## Tear fluid proteome of healthy human eyes collected on Schirmer strips (rows 1–273 of 3006)

Tears were collected with Schirmer strips placed at the lateral canthus of both eyes of healthy people. They served as controls in a study of aniridia caused by mutations in PAX6, a transcription factor needed for development of the eye and lacrimal gland. Proteins were eluted from the strips and measured by label-free data-independent mass spectrometry.

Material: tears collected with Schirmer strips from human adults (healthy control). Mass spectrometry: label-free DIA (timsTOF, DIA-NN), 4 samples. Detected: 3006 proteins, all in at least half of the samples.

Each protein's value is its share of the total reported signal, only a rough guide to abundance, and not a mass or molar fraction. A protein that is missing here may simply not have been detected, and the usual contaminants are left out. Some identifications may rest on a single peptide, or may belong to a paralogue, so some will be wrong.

  LTF Lactotransferrin: 5%
  SCGB2A1 Mammaglobin-B: 4.7%
  IGHA1 Immunoglobulin heavy constant alpha 1: 4.5%
  LYZ Lysozyme C: 4.5%
  CST4 Cystatin-S: 3.7%
  AZGP1 Zinc-alpha-2-glycoprotein: 3.6%
  ALB Albumin: 3.2%
  PIGR Polymeric immunoglobulin receptor: 3%
  SCGB1D1 Secretoglobin family 1D member 1: 2.4%
  PRR4 Proline-rich protein 4: 2.1%
  IGKC Immunoglobulin kappa constant: 2%
  JCHAIN Immunoglobulin J chain: 1.8%
  IGLC2 Immunoglobulin lambda constant 2: 1.5%
  IGHG1 Immunoglobulin heavy constant gamma 1: 1.4%
  S100A6 Protein S100-A6: 1.3%
  OPRPN Opiorphin prepropeptide: 1%
  IGHA2 Immunoglobulin heavy constant alpha 2: 1%
  S100A8 Protein S100-A8: 1%
  IGLL5 Immunoglobulin lambda-like polypeptide 5: 0.92%
  ACTB Actin, cytoplasmic 1: 0.92%
  S100A4 Protein S100-A4: 0.86%
  ZG16B Pancreatic adenocarcinoma up-regulated factor: 0.8%
  IGHV3-33 Immunoglobulin heavy variable 3-33: 0.77%
  IGKV3-20 Immunoglobulin kappa variable 3-20: 0.74%
  IGKV4-1 Immunoglobulin kappa variable 4-1: 0.68%
  S100A9 Protein S100-A9: 0.67%
  IGKV3-11 Immunoglobulin kappa variable 3-11: 0.63%
  CLU Clusterin: 0.62%
  IGKV3-7 Probable non-functional immunoglobulin kappa variable 3-7: 0.6%
  PLA2G2A Phospholipase A2, membrane associated: 0.6%
  SERPINA1 Alpha-1-antitrypsin: 0.58%
  CST3 Cystatin-C: 0.58%
  IGHM Immunoglobulin heavy constant mu: 0.56%
  LCN2 Neutrophil gelatinase-associated lipocalin: 0.55%
  ENO1 Alpha-enolase: 0.54%
  CST1 Cystatin-SN: 0.52%
  TF Serotransferrin: 0.46%
  HSPB1 Heat shock protein beta-1: 0.45%
  IGKV2D-29 Immunoglobulin kappa variable 2D-29: 0.45%
  SERPINB1 Leukocyte elastase inhibitor: 0.45%
  IGHG3 Immunoglobulin heavy constant gamma 3: 0.44%
  PPIA Peptidyl-prolyl cis-trans isomerase A: 0.43%
  DMBT1 Scavenger receptor cysteine-rich domain-containing protein DMBT1: 0.43%
  SLPI Antileukoproteinase: 0.41%
  B2M Beta-2-microglobulin: 0.39%
  PRDX5 Peroxiredoxin-5, mitochondrial: 0.36%
  IGHV4-39 Immunoglobulin heavy variable 4-39: 0.36%
  GSTP1 Glutathione S-transferase P: 0.35%
  ALDH1A1 Aldehyde dehydrogenase 1A1: 0.35%
  ANXA1 Annexin A1: 0.34%
  P0DOX2 Immunoglobulin alpha-2 heavy chain: 0.34%
  IGHV3-15 Immunoglobulin heavy variable 3-15: 0.34%
  MSLN Mesothelin: 0.33%
  GAPDH Glyceraldehyde-3-phosphate dehydrogenase: 0.32%
  YWHAE 14-3-3 protein epsilon: 0.31%
  PRDX1 Peroxiredoxin-1: 0.31%
  HP Haptoglobin: 0.31%
  ORM1 Alpha-1-acid glycoprotein 1: 0.3%
  IGHV3-7 Immunoglobulin heavy variable 3-7: 0.29%
  LGALS3 Galectin-3: 0.29%
  C3 Complement C3: 0.28%
  TXN Thioredoxin: 0.28%
  IGHG2 Immunoglobulin heavy constant gamma 2: 0.27%
  ARG1 Arginase-1: 0.26%
  PKM Pyruvate kinase PKM: 0.26%
  EEF1A1 Elongation factor 1-alpha 1: 0.26%
  YWHAZ 14-3-3 protein zeta/delta: 0.25%
  S100A11 Protein S100-A11: 0.25%
  IGHV1-2 Immunoglobulin heavy variable 1-2: 0.24%
  FABP5 Fatty acid-binding protein 5: 0.24%
  LGALS3BP Galectin-3-binding protein: 0.24%
  IGHV3-74 Immunoglobulin heavy variable 3-74: 0.24%
  LDHA L-lactate dehydrogenase A chain: 0.22%
  KIF20B Kinesin-like protein KIF20B: 0.21%
  ALMS1 Centrosome-associated protein ALMS1: 0.21%
  HPX Hemopexin: 0.2%
  HSPA8 Heat shock cognate 71 kDa protein: 0.2%
  IGLV1-47 Immunoglobulin lambda variable 1-47: 0.2%
  IGHV3-30 Immunoglobulin heavy variable 3-30: 0.2%
  CDC5L Cell division cycle 5-like protein: 0.19%
  P0DOX7 Immunoglobulin kappa light chain: 0.19%
  CFL1 Cofilin-1: 0.19%
  APOA1 Apolipoprotein A-I: 0.18%
  PRDX6 Peroxiredoxin-6: 0.17%
  TCN1 Transcobalamin-1: 0.17%
  CSTB Cystatin-B: 0.17%
  IGHV1-3 Immunoglobulin heavy variable 1-3: 0.17%
  SERPINA3 Alpha-1-antichymotrypsin: 0.17%
  PFN1 Profilin-1: 0.16%
  GSN Gelsolin: 0.16%
  PKD1 Polycystin-1: 0.15%
  HSPA7 Putative heat shock 70 kDa protein 7: 0.15%
  IGLV7-46 Immunoglobulin lambda variable 7-46: 0.15%
  TGM2 Protein-glutamine gamma-glutamyltransferase 2: 0.15%
  NUCB2 Nucleobindin-2: 0.15%
  IGLV8-61 Immunoglobulin lambda variable 8-61: 0.14%
  S100P Protein S100-P: 0.14%
  HSPA1A Heat shock 70 kDa protein 1A: 0.14%
  ALDH3A1 Aldehyde dehydrogenase, dimeric NADP-preferring: 0.14%
  LPO Lactoperoxidase: 0.14%
  SFRP1 Secreted frizzled-related protein 1: 0.14%
  TPI1 Triosephosphate isomerase: 0.13%
  CP Ceruloplasmin: 0.13%
  CRIP1 Cysteine-rich protein 1: 0.13%
  IGLV1-51 Immunoglobulin lambda variable 1-51: 0.12%
  IGHV4-28 Immunoglobulin heavy variable 4-28: 0.12%
  PLTP Phospholipid transfer protein: 0.12%
  TAGLN2 Transgelin-2: 0.12%
  PGK1 Phosphoglycerate kinase 1: 0.11%
  PEBP1 Phosphatidylethanolamine-binding protein 1: 0.11%
  HSPG2 Basement membrane-specific heparan sulfate proteoglycan core protein: 0.11%
  SELENBP1 Methanethiol oxidase: 0.11%
  ANXA5 Annexin A5: 0.11%
  IGKV1-5 Immunoglobulin kappa variable 1-5: 0.11%
  PGAM1 Phosphoglycerate mutase 1: 0.11%
  ALDOA Fructose-bisphosphate aldolase A: 0.11%
  IGHV6-1 Immunoglobulin heavy variable 6-1: 0.11%
  EZR Ezrin: 0.099%
  PSCA Prostate stem cell antigen: 0.099%
  ANXA2 Annexin A2: 0.098%
  MDH1 Malate dehydrogenase, cytoplasmic: 0.098%
  IGKV2-24 Immunoglobulin kappa variable 2-24: 0.095%
  APOD Apolipoprotein D: 0.095%
  CFB Complement factor B: 0.095%
  CALM1 Calmodulin-1: 0.094%
  IL1RN Interleukin-1 receptor antagonist protein: 0.093%
  TMSB4X Thymosin beta-4: 0.093%
  CTSD Cathepsin D: 0.092%
  DMRT2 Doublesex- and mab-3-related transcription factor 2: 0.091%
  AGT Angiotensinogen: 0.09%
  NME1 Nucleoside diphosphate kinase A: 0.089%
  FGA Fibrinogen alpha chain: 0.089%
  IGHV5-51 Immunoglobulin heavy variable 5-51: 0.086%
  CLIC1 Chloride intracellular channel protein 1: 0.085%
  TTR Transthyretin: 0.085%
  ASS1 Argininosuccinate synthase: 0.084%
  A2M Alpha-2-macroglobulin: 0.084%
  CNDP2 Cytosolic non-specific dipeptidase: 0.082%
  AQP5 Aquaporin-5: 0.082%
  AHSG Alpha-2-HS-glycoprotein: 0.082%
  LCN1P1 Putative lipocalin 1-like protein 1: 0.082%
  PSAP Prosaposin: 0.081%
  PGD 6-phosphogluconate dehydrogenase, decarboxylating: 0.081%
  IGHV4-4 Immunoglobulin heavy variable 4-4: 0.079%
  FGB Fibrinogen beta chain: 0.078%
  IGKV3D-15 Immunoglobulin kappa variable 3D-15: 0.077%
  IGLV3-25 Immunoglobulin lambda variable 3-25: 0.077%
  SFN 14-3-3 protein sigma: 0.075%
  ORM2 Alpha-1-acid glycoprotein 2: 0.075%
  RARRES1 Retinoic acid receptor responder protein 1: 0.074%
  CHI3L2 Chitinase-3-like protein 2: 0.073%
  IGHV3-49 Immunoglobulin heavy variable 3-49: 0.072%
  PRR27 Proline-rich protein 27: 0.069%
  SERPING1 Plasma protease C1 inhibitor: 0.068%
  IGHV3-72 Immunoglobulin heavy variable 3-72: 0.068%
  TIMP1 Metalloproteinase inhibitor 1: 0.067%
  CMPK1 UMP-CMP kinase: 0.066%
  GC Vitamin D-binding protein: 0.066%
  TUBA4A Tubulin alpha-4A chain: 0.066%
  CTSB Cathepsin B: 0.065%
  SERPINC1 Antithrombin-III: 0.063%
  HSP90AA1 Heat shock protein HSP 90-alpha: 0.062%
  PDLIM1 PDZ and LIM domain protein 1: 0.062%
  ARF4 ADP-ribosylation factor 4: 0.061%
  SERPINB5 Serpin B5: 0.059%
  TUBB4B Tubulin beta-4B chain: 0.059%
  CAPNS1 Calpain small subunit 1: 0.059%
  IGHV3-35 Probable non-functional immunoglobulin heavy variable 3-35: 0.059%
  IGKV2-28 Immunoglobulin kappa variable 2-28: 0.058%
  GPI Glucose-6-phosphate isomerase: 0.058%
  IDH1 Isocitrate dehydrogenase [NADP] cytoplasmic: 0.058%
  AKR1E2 1,5-anhydro-D-fructose reductase: 0.058%
  GSR Glutathione reductase, mitochondrial: 0.057%
  TRAP1 Heat shock protein 75 kDa, mitochondrial: 0.057%
  FGG Fibrinogen gamma chain: 0.056%
  CAPN1 Calpain-1 catalytic subunit: 0.056%
  PSME1 Proteasome activator complex subunit 1: 0.055%
  RPS27A Ubiquitin-ribosomal protein eS31 fusion protein: 0.055%
  APOBEC3A DNA dC->dU-editing enzyme APOBEC-3A: 0.054%
  P0DOX3 Immunoglobulin delta heavy chain: 0.054%
  AKR1A1 Aldo-keto reductase family 1 member A1: 0.052%
  A1BG Alpha-1B-glycoprotein: 0.052%
  RAB1B Ras-related protein Rab-1B: 0.051%
  CASP7 Caspase-7: 0.051%
  PARK7 Parkinson disease protein 7: 0.05%
  IGHG4 Immunoglobulin heavy constant gamma 4: 0.05%
  YWHAB 14-3-3 protein beta/alpha: 0.05%
  CAP1 Adenylyl cyclase-associated protein 1: 0.05%
  TUBA1C Tubulin alpha-1C chain: 0.05%
  LRG1 Leucine-rich alpha-2-glycoprotein: 0.049%
  GDI2 Rab GDP dissociation inhibitor beta: 0.049%
  IGLV3-19 Immunoglobulin lambda variable 3-19: 0.047%
  PLS3 Plastin-3: 0.047%
  PSME2 Proteasome activator complex subunit 2: 0.047%
  IGLV2-11 Immunoglobulin lambda variable 2-11: 0.046%
  WDR1 WD repeat-containing protein 1: 0.045%
  SPARCL1 SPARC-like protein 1: 0.045%
  P0DOX5 Immunoglobulin gamma-1 heavy chain: 0.044%
  YWHAQ 14-3-3 protein theta: 0.044%
  APOH Beta-2-glycoprotein 1: 0.042%
  B4GALT1 Beta-1,4-galactosyltransferase 1: 0.042%
  IGHV3-64D Immunoglobulin heavy variable 3-64D: 0.042%
  KRT19 Keratin, type I cytoskeletal 19: 0.042%
  IGKV1D-33 Immunoglobulin kappa variable 1D-33: 0.042%
  ACTN4 Alpha-actinin-4: 0.041%
  HINT1 Adenosine 5'-monophosphoramidase HINT1: 0.04%
  ADH7 All-trans-retinol dehydrogenase [NAD(+)] ADH7: 0.04%
  MIEN1 Migration and invasion enhancer 1: 0.04%
  TC2N Tandem C2 domains nuclear protein: 0.04%
  MUC16 Mucin-16: 0.04%
  AGR2 Anterior gradient protein 2 homolog: 0.04%
  XPNPEP3 Xaa-Pro aminopeptidase 3: 0.039%
  KNG1 Kininogen-1: 0.039%
  RAN GTP-binding nuclear protein Ran: 0.039%
  DSTN Destrin: 0.038%
  PRDX2 Peroxiredoxin-2: 0.038%
  CAPZB F-actin-capping protein subunit beta: 0.038%
  PYGL Glycogen phosphorylase, liver form: 0.037%
  RAC1 Ras-related C3 botulinum toxin substrate 1: 0.037%
  RHOA Transforming protein RhoA: 0.037%
  EEF2 Elongation factor 2: 0.037%
  IGHV3-9 Immunoglobulin heavy variable 3-9: 0.036%
  HSP90AB1 Heat shock protein HSP 90-beta: 0.036%
  ZSWIM9 Uncharacterized protein ZSWIM9: 0.036%
  IGLV2-8 Immunoglobulin lambda variable 2-8: 0.036%
  TYMP Thymidine phosphorylase: 0.036%
  CBR1 Carbonyl reductase [NADPH] 1: 0.035%
  FBP2 Fructose-1,6-bisphosphatase isozyme 2: 0.035%
  MACO1 Macoilin: 0.035%
  SHROOM3 Protein Shroom3: 0.034%
  MYL6 Myosin light polypeptide 6: 0.034%
  GSTA1 Glutathione S-transferase A1: 0.034%
  IGLV1-40 Immunoglobulin lambda variable 1-40: 0.034%
  LAP3 Cytosol aminopeptidase: 0.034%
  CDH1 Cadherin-1: 0.034%
  PGLS 6-phosphogluconolactonase: 0.034%
  RNH1 Ribonuclease inhibitor: 0.033%
  EIF5A Eukaryotic translation initiation factor 5A-1: 0.033%
  ADH1C Alcohol dehydrogenase 1C: 0.033%
  GLOD4 Glyoxalase domain-containing protein 4: 0.033%
  EIF4A1 Eukaryotic initiation factor 4A-I: 0.033%
  IGKV3D-20 Immunoglobulin kappa variable 3D-20: 0.033%
  IGLV9-49 Immunoglobulin lambda variable 9-49: 0.033%
  VTN Vitronectin: 0.032%
  IGKJ1 Immunoglobulin kappa joining 1: 0.032%
  ITIH2 Inter-alpha-trypsin inhibitor heavy chain H2: 0.032%
  TALDO1 Transaldolase: 0.032%
  NDRG2 Protein NDRG2: 0.032%
  CAST Calpastatin: 0.032%
  IGLV3-9 Immunoglobulin lambda variable 3-9: 0.032%
  IGHV1-46 Immunoglobulin heavy variable 1-46: 0.032%
  GSTO1 Glutathione S-transferase omega-1: 0.031%
  RBP4 Retinol-binding protein 4: 0.031%
  PRSS8 Prostasin: 0.031%
  QSOX1 Sulfhydryl oxidase 1: 0.031%
  PGM2L1 Glucose 1,6-bisphosphate synthase: 0.031%
  PCBP1 Poly(rC)-binding protein 1: 0.031%
  IGHV3-38 Probable non-functional immunoglobulin heavy variable 3-38: 0.031%
  IGLV3-10 Immunoglobulin lambda variable 3-10: 0.031%
  IGKV1-27 Immunoglobulin kappa variable 1-27: 0.031%
  PPA1 Inorganic pyrophosphatase: 0.031%
  ALDH1A3 Retinaldehyde dehydrogenase 3: 0.03%
  IGHV4-30-2 Immunoglobulin heavy variable 4-30-2: 0.03%
  CD14 Monocyte differentiation antigen CD14: 0.03%
  TKT Transketolase: 0.03%
  ARHGDIA Rho GDP-dissociation inhibitor 1: 0.03%
  CALU Calumenin: 0.03%
  CUTA Protein CutA: 0.03%
  PAFAH1B2 Platelet-activating factor acetylhydrolase IB subunit alpha2: 0.03%
  PEBP4 Phosphatidylethanolamine-binding protein 4: 0.03%
  DNAJC3 DnaJ homolog subfamily C member 3: 0.03%
  CAPG Macrophage-capping protein: 0.029%
  HEBP2 Heme-binding protein 2: 0.029%

The most abundant proteins are lacrimal gland secretions such as lactotransferrin, lysozyme, mammaglobin-B, proline-rich protein 4 and opiorphin prepropeptide, together with secretory IgA (IgA heavy chains, J chain and the polymeric immunoglobulin receptor). Albumin, IgG and serotransferrin reflect plasma proteins that leak into the tear film, while S100 proteins, actin and annexin A1 likely come from ocular surface epithelial cells picked up by the strip.